== PYGM, Alpha-1,4 glucan phosphorylase, Felis catus ==

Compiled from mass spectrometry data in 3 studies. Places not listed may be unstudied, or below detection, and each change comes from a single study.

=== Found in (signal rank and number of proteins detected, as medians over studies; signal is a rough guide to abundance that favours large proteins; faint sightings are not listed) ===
skeletal muscle	rank 11 of 2100 (1 study)
renal medulla	rank 20 of 2400 (1 study)
renal cortex	rank 25 of 2600 (1 study)
heart	rank 95 of 530 (1 study)